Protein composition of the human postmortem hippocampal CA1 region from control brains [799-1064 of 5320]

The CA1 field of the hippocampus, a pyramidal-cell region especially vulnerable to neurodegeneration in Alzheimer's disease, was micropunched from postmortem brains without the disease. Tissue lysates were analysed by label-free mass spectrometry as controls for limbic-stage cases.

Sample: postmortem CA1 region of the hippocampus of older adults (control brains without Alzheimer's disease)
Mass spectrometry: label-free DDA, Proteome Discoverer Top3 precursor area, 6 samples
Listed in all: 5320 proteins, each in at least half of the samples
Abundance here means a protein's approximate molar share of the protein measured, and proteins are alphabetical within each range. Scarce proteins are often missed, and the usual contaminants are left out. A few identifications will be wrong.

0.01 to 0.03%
A2M (Alpha-2-macroglobulin) [P01023]; ABR (Active breakpoint cluster region-related protein) [Q12979]; ACACA (Acetyl-CoA carboxylase 1) [Q13085]; ACAN (Aggrecan core protein) [P16112]; ACAT2 (Acetyl-CoA acetyltransferase, cytosolic) [Q9BWD1]; ACOT9 (Acyl-coenzyme A thioesterase 9, mitochondrial) [Q9Y305]; ACYP1 (Acylphosphatase-1) [P07311]; ADAP1 (Arf-GAP with dual PH domain-containing protein 1) [O75689]; ADH5 (Alcohol dehydrogenase class-3) [P11766]; AFDN (Afadin) [P55196].
AHCY (Adenosylhomocysteinase) [P23526]; AHNAK (Neuroblast differentiation-associated protein AHNAK) [Q09666]; AJM1 (Apical junction component 1 homolog) [C9J069]; ALAD (Delta-aminolevulinic acid dehydratase) [P13716]; ALDH1A1 (Aldehyde dehydrogenase 1A1) [P00352]; ANLN (Anillin) [Q9NQW6]; AP2B1 (AP-2 complex subunit beta) [P63010]; AP3D1 (AP-3 complex subunit delta-1) [O14617]; APOA1 (Apolipoprotein A-I) [P02647]; ARFGEF3 (Brefeldin A-inhibited guanine nucleotide-exchange protein 3) [Q5TH69].
ARHGAP1 (Rho GTPase-activating protein 1) [Q07960]; ARL6IP1 (ADP-ribosylation factor-like protein 6-interacting protein 1) [Q15041]; ARVCF (Splicing regulator ARVCF) [O00192]; ASAH1 (Acid ceramidase) [Q13510]; ATP9A (Probable phospholipid-transporting ATPase IIA) [O75110]; BAIAP2 (BAR/IMD domain-containing adapter protein 2) [Q9UQB8]; BMERB1 (bMERB domain-containing protein 1) [Q96MC5]; C1orf198 (Uncharacterized protein C1orf198) [Q9H425]; C2CD2L (Phospholipid transfer protein C2CD2L) [O14523]; CACNA1E (Voltage-dependent R-type calcium channel subunit alpha-1E) [Q15878].
CADM1 (Cell adhesion molecule 1) [Q9BY67]; CAMKV (CaM kinase-like vesicle-associated protein) [Q8NCB2]; CAPNS1 (Calpain small subunit 1) [P04632]; CARMIL2 (Capping protein, Arp2/3 and myosin-I linker protein 2) [Q6F5E8]; CASK (Peripheral plasma membrane protein CASK) [O14936]; CAT (Catalase) [P04040]; CCAR2 (Cell cycle and apoptosis regulator protein 2) [Q8N163]; CCDC177 (Coiled-coil domain-containing protein 177) [Q9NQR7]; CCDC6 (Coiled-coil domain-containing protein 6) [Q16204]; CEP170 (Centrosomal protein of 170 kDa) [Q5SW79].
CISD1 (CDGSH iron-sulfur domain-containing protein 1) [Q9NZ45]; CIT (Citron Rho-interacting kinase) [O14578]; CLIP1 (CAP-Gly domain-containing linker protein 1) [P30622]; COL18A1 (Collagen alpha-1(XVIII) chain) [P39060]; COL6A1 (Collagen alpha-1(VI) chain) [P12109]; COPB2 (Coatomer subunit beta') [P35606]; COPS2 (COP9 signalosome complex subunit 2) [P61201]; COPS4 (COP9 signalosome complex subunit 4) [Q9BT78]; CORO1B (Coronin-1B) [Q9BR76]; CRAT (Carnitine O-acetyltransferase) [P43155].
CRIP2 (Cysteine-rich protein 2) [P52943]; CSDE1 (Cold shock domain-containing protein E1) [O75534]; CYFIP1 (Cytoplasmic FMR1-interacting protein 1) [Q7L576]; CYRIA (CYFIP-related Rac1 interactor A) [Q9H0Q0]; DDX39B (Spliceosome RNA helicase DDX39B) [Q13838]; DDX3Y (ATP-dependent RNA helicase DDX3Y) [O15523]; DECR1 (2,4-dienoyl-CoA reductase [(3E)-enoyl-CoA-producing], mitochondrial) [Q16698]; DKK3 (Dickkopf-related protein 3) [Q9UBP4]; DLG1 (Disks large homolog 1) [Q12959]; DNAJB1 (DnaJ homolog subfamily B member 1) [P25685].
DNAJB14 (DnaJ homolog subfamily B member 14) [Q8TBM8]; DNPH1 (5-hydroxymethyl-dUMP N-hydrolase) [O43598]; DOCK4 (Dedicator of cytokinesis protein 4) [Q8N1I0]; DSTN (Destrin) [P60981]; DTD1 (D-aminoacyl-tRNA deacylase 1) [Q8TEA8]; DYNC1LI2 (Cytoplasmic dynein 1 light intermediate chain 2) [O43237]; ECH1 (Delta(3,5)-Delta(2,4)-dienoyl-CoA isomerase, mitochondrial) [Q13011]; ECHS1 (Enoyl-CoA hydratase, mitochondrial) [P30084]; EHD3 (EH domain-containing protein 3) [Q9NZN3]; EPHA4 (Ephrin type-A receptor 4) [P54764].
ERC2 (ERC protein 2) [O15083]; EXOC3 (Exocyst complex component 3) [O60645]; EXOC4 (Exocyst complex component 4) [Q96A65]; EXOC8 (Exocyst complex component 8) [Q8IYI6]; FAAH (Fatty-acid amide hydrolase 1) [O00519]; FABP7 (Fatty acid-binding protein, brain) [O15540]; FBXO41 (F-box only protein 41) [Q8TF61]; FKBP2 (Peptidyl-prolyl cis-trans isomerase FKBP2) [P26885]; FLII (Protein flightless-1 homolog) [Q13045]; FMNL2 (Formin-like protein 2) [Q96PY5].
FN3K (Fructosamine-3-kinase) [Q9H479]; GABBR2 (Gamma-aminobutyric acid type B receptor subunit 2) [O75899]; GAK (Cyclin-G-associated kinase) [O14976]; GCLC (Glutamate--cysteine ligase catalytic subunit) [P48506]; GLOD4 (Glyoxalase domain-containing protein 4) [Q9HC38]; GNA11 (Guanine nucleotide-binding protein subunit alpha-11) [P29992]; GNAS (Guanine nucleotide-binding protein G(s) subunit alpha isoforms XLas) [Q5JWF2]; GNB4 (Guanine nucleotide-binding protein subunit beta-4) [Q9HAV0]; GNB5 (Guanine nucleotide-binding protein subunit beta-5) [O14775]; GPX4 (Phospholipid hydroperoxide glutathione peroxidase GPX4) [P36969].
GRIA1 (Glutamate receptor 1) [P42261]; GRIA3 (Glutamate receptor 3) [P42263]; GRM5 (Metabotropic glutamate receptor 5) [P41594]; GSK3B (Glycogen synthase kinase-3 beta) [P49841]; GSR (Glutathione reductase, mitochondrial) [P00390]; GSTM2 (Glutathione S-transferase Mu 2) [P28161]; GUK1 (Guanylate kinase) [Q16774]; H3-3A (Histone H3.3) [P84243]; HDHD2 (Haloacid dehalogenase-like hydrolase domain-containing protein 2) [Q9H0R4]; HEBP1 (Heme-binding protein 1) [Q9NRV9].
HGS (Hepatocyte growth factor-regulated tyrosine kinase substrate) [O14964]; HNRNPA3 (Heterogeneous nuclear ribonucleoprotein A3) [P51991]; HNRNPH3 (Heterogeneous nuclear ribonucleoprotein H3) [P31942]; HP1BP3 (Heterochromatin protein 1-binding protein 3) [Q5SSJ5]; HSD17B10 (3-hydroxyacyl-CoA dehydrogenase type-2) [Q99714]; HSPB8 (Heat shock protein beta-8) [Q9UJY1]; HTT (Huntingtin) [P42858]; IARS2 (Isoleucine--tRNA ligase, mitochondrial) [Q9NSE4]; ILF3 (Interleukin enhancer-binding factor 3) [Q12906]; IPO7 (Importin-7) [O95373].
IRGQ (Immunity-related GTPase family Q protein) [Q8WZA9]; ITSN2 (Intersectin-2) [Q9NZM3]; KCNQ2 (Potassium voltage-gated channel subfamily KQT member 2) [O43526]; KCTD16 (BTB/POZ domain-containing protein KCTD16) [Q68DU8]; LAMA5 (Laminin subunit alpha-5) [O15230]; LARS1 (Leucine--tRNA ligase, cytoplasmic) [Q9P2J5]; LINGO1 (Leucine-rich repeat and immunoglobulin-like domain-containing nogo receptor-interacting protein 1) [Q96FE5]; MACROH2A1 (Core histone macro-H2A.1) [O75367]; MAP1S (Microtubule-associated protein 1S) [Q66K74]; MAP7 (Ensconsin) [Q14244].
MCCC1 (Methylcrotonoyl-CoA carboxylase subunit alpha, mitochondrial) [Q96RQ3]; ME1 (NADP-dependent malic enzyme) [P48163]; ME2 (NAD-dependent malic enzyme, mitochondrial) [P23368]; MFN2 (Mitofusin-2) [O95140]; MLC1 (Membrane protein MLC1) [Q15049]; MOBP (Myelin-associated oligodendrocyte basic protein) [Q13875]; MPC1 (Mitochondrial pyruvate carrier 1) [Q9Y5U8]; MROH1 (Maestro heat-like repeat-containing protein family member 1) [Q8NDA8]; MYADM (Myeloid-associated differentiation marker) [Q96S97]; MYO1D (Unconventional myosin-Id) [O94832].
NAP1L4 (Nucleosome assembly protein 1-like 4) [Q99733]; NAXD (ATP-dependent (S)-NAD(P)H-hydrate dehydratase) [Q8IW45]; NCEH1 (Neutral cholesterol ester hydrolase 1) [Q6PIU2]; NCL (Nucleolin) [P19338]; NDUFA6 (NADH dehydrogenase [ubiquinone] 1 alpha subcomplex subunit 6) [P56556]; NDUFS6 (NADH dehydrogenase [ubiquinone] iron-sulfur protein 6, mitochondrial) [O75380]; NDUFS7 (NADH dehydrogenase [ubiquinone] iron-sulfur protein 7, mitochondrial) [O75251]; NRXN1 (Neurexin-1) [Q9ULB1]; NUCB1 (Nucleobindin-1) [Q02818]; NUMBL (Numb-like protein) [Q9Y6R0].
OCRL (Inositol polyphosphate 5-phosphatase OCRL) [Q01968]; OGA (Protein O-GlcNAcase) [O60502]; PABPC1 (Polyadenylate-binding protein 1) [P11940]; PABPC4 (Polyadenylate-binding protein 4) [Q13310]; PACS1 (Phosphofurin acidic cluster sorting protein 1) [Q6VY07]; PAFAH1B3 (Platelet-activating factor acetylhydrolase IB subunit alpha1) [Q15102]; PANK4 (4'-phosphopantetheine phosphatase) [Q9NVE7]; PDIA6 (Protein disulfide-isomerase A6) [Q15084]; PEA15 (Astrocytic phosphoprotein PEA-15) [Q15121]; PFN1 (Profilin-1) [P07737].
PGAM2 (Phosphoglycerate mutase 2) [P15259]; PGAM5 (Serine/threonine-protein phosphatase PGAM5, mitochondrial) [Q96HS1]; PGM3 (Phosphoacetylglucosamine mutase) [O95394]; PIP4K2B (Phosphatidylinositol 5-phosphate 4-kinase type-2 beta) [P78356]; PITRM1 (Presequence protease, mitochondrial) [Q5JRX3]; PKP4 (Plakophilin-4) [Q99569]; PLCD3 (1-phosphatidylinositol 4,5-bisphosphate phosphodiesterase delta-3) [Q8N3E9]; PLD3 (5'-3' exonuclease PLD3) [Q8IV08]; PLPBP (Pyridoxal phosphate homeostasis protein) [O94903]; PLPP3 (Phospholipid phosphatase 3) [O14495].
PLPPR4 (Phospholipid phosphatase-related protein type 4) [Q7Z2D5]; PLXNA1 (Plexin-A1) [Q9UIW2]; PLXNA4 (Plexin-A4) [Q9HCM2]; PMVK (Phosphomevalonate kinase) [Q15126]; POLB (DNA polymerase beta) [P06746]; PPP2R2A (Serine/threonine-protein phosphatase 2A 55 kDa regulatory subunit B alpha isoform) [P63151]; PPP2R5D (Serine/threonine-protein phosphatase 2A 56 kDa regulatory subunit delta isoform) [Q14738]; PPP5C (Serine/threonine-protein phosphatase 5) [P53041]; PRAF2 (PRA1 family protein 2) [O60831]; PREB (Guanine nucleotide-exchange factor SEC12) [Q9HCU5].
PREPL (Prolyl endopeptidase-like) [Q4J6C6]; PRKCE (Protein kinase C epsilon type) [Q02156]; PRRT3 (Proline-rich transmembrane protein 3) [Q5FWE3]; PSD (PH and SEC7 domain-containing protein 1) [A5PKW4]; PSD3 (PH and SEC7 domain-containing protein 3) [Q9NYI0]; PSMA3 (Proteasome subunit alpha type-3) [P25788]; PSMA7 (Proteasome subunit alpha type-7) [O14818]; PSMB2 (Proteasome subunit beta type-2) [P49721]; PSMB9 (Proteasome subunit beta type-9) [P28065]; PSMC1 (26S proteasome regulatory subunit 4) [P62191].
PSMD11 (26S proteasome non-ATPase regulatory subunit 11) [O00231]; PSMD12 (26S proteasome non-ATPase regulatory subunit 12) [O00232]; PSMD2 (26S proteasome non-ATPase regulatory subunit 2) [Q13200]; PSMD3 (26S proteasome non-ATPase regulatory subunit 3) [O43242]; RAB5C (Ras-related protein Rab-5C) [P51148]; RAB8B (Ras-related protein Rab-8B) [Q92930]; RACK1 (Small ribosomal subunit protein RACK1) [P63244]; RANBP1 (Ran-specific GTPase-activating protein) [P43487]; RELCH (RAB11-binding protein RELCH) [Q9P260]; RGS7 (Regulator of G-protein signaling 7) [P49802].
RHOA (Transforming protein RhoA) [P61586]; RPL23 (Large ribosomal subunit protein uL14) [P62829]; RPL24 (Large ribosomal subunit protein eL24) [P83731]; RPL27 (Large ribosomal subunit protein eL27) [P61353]; RPL34 (Large ribosomal subunit protein eL34) [P49207]; RPL36 (Large ribosomal subunit protein eL36) [Q9Y3U8]; RPL37 (Large ribosomal subunit protein eL37) [P61927]; RPL6 (Large ribosomal subunit protein eL6) [Q02878]; RPS18 (Small ribosomal subunit protein uS13) [P62269]; RPS20 (Small ribosomal subunit protein uS10) [P60866].
RPS27 (Small ribosomal subunit protein eS27) [P42677]; RPS5 (Small ribosomal subunit protein uS7) [P46782]; RPS8 (Small ribosomal subunit protein eS8) [P62241]; SAR1A (Small COPII coat GTPase SAR1A) [Q9NR31]; SARS2 (Serine--tRNA ligase, mitochondrial) [Q9NP81]; SCAI (Protein SCAI) [Q8N9R8]; SCG2 (Secretogranin-2) [P13521]; SDHB (Succinate dehydrogenase [ubiquinone] iron-sulfur subunit, mitochondrial) [P21912]; SEPTIN8 (Septin-8) [Q92599]; SGSM1 (Small G protein signaling modulator 1) [Q2NKQ1].
SH3GL1 (Endophilin-A2) [Q99961]; SH3GLB1 (Endophilin-B1) [Q9Y371]; SHMT2 (Serine hydroxymethyltransferase, mitochondrial) [P34897]; SLC25A10 (Mitochondrial dicarboxylate carrier) [Q9UBX3]; SLC25A23 (Mitochondrial adenyl nucleotide antiporter SLC25A23) [Q9BV35]; SLC25A25 (Mitochondrial adenyl nucleotide antiporter SLC25A25) [Q6KCM7]; SLC25A46 (Mitochondrial outer membrane protein SLC25A46) [Q96AG3]; SLC2A1 (Solute carrier family 2, facilitated glucose transporter member 1) [P11166]; SLC2A3 (Solute carrier family 2, facilitated glucose transporter member 3) [P11169]; SLC30A3 (Probable proton-coupled zinc antiporter SLC30A3) [Q99726].
SLK (STE20-like serine/threonine-protein kinase) [Q9H2G2]; SND1 (Staphylococcal nuclease domain-containing protein 1) [Q7KZF4]; SNPH (Syntaphilin) [O15079]; SNTB1 (Beta-1-syntrophin) [Q13884]; SNTB2 (Beta-2-syntrophin) [Q13425]; SNX12 (Sorting nexin-12) [Q9UMY4]; SNX4 (Sorting nexin-4) [O95219]; SPP1 (Osteopontin) [P10451]; SPTA1 (Spectrin alpha chain, erythrocytic 1) [P02549]; SRSF6 (Serine/arginine-rich splicing factor 6) [Q13247].
ST13 (Hsc70-interacting protein) [P50502]; STK32C (Serine/threonine-protein kinase 32C) [Q86UX6]; STOM (Stomatin) [P27105]; STUB1 (E3 ubiquitin-protein ligase CHIP) [Q9UNE7]; STUM (Protein stum homolog) [Q69YW2]; STX12 (Syntaxin-12) [Q86Y82]; STX7 (Syntaxin-7) [O15400]; STXBP5 (Syntaxin-binding protein 5) [Q5T5C0]; SYN3 (Synapsin-3) [O14994]; SYNGAP1 (Ras/Rap GTPase-activating protein SynGAP) [Q96PV0].
SYNPO (Synaptopodin) [Q8N3V7]; TAGLN2 (Transgelin-2) [P37802]; TALDO1 (Transaldolase) [P37837]; TECR (Very-long-chain enoyl-CoA reductase) [Q9NZ01]; TFAM (Transcription factor A, mitochondrial) [Q00059]; THOP1 (Thimet oligopeptidase) [P52888]; TJP1 (Tight junction protein 1) [Q07157]; TMEM126A (Transmembrane protein 126A) [Q9H061]; TOM1 (Target of Myb1 membrane trafficking protein) [O60784]; TPM3 (Tropomyosin alpha-3 chain) [P06753].
TRIM2 (Tripartite motif-containing protein 2) [Q9C040]; TRIM3 (Tripartite motif-containing protein 3) [O75382]; TTC1 (Tetratricopeptide repeat protein 1) [Q99614]; TTC7B (Tetratricopeptide repeat protein 7B) [Q86TV6]; TTYH1 (Protein tweety homolog 1) [Q9H313]; TXNL1 (Thioredoxin-like protein 1) [O43396]; TXNRD1 (Thioredoxin reductase 1, cytoplasmic) [Q16881]; UBR4 (E3 ubiquitin-protein ligase UBR4) [Q5T4S7]; UBXN4 (UBX domain-containing protein 4) [Q92575]; UBXN6 (UBX domain-containing protein 6) [Q9BZV1].
UGP2 (UTP--glucose-1-phosphate uridylyltransferase) [Q16851]; VPS18 (Vacuolar protein sorting-associated protein 18 homolog) [Q9P253]; VPS26A (Vacuolar protein sorting-associated protein 26A) [O75436]; VPS45 (Vacuolar protein sorting-associated protein 45) [Q9NRW7]; VPS51 (Vacuolar protein sorting-associated protein 51 homolog) [Q9UID3]; XPO1 (Exportin-1) [O14980].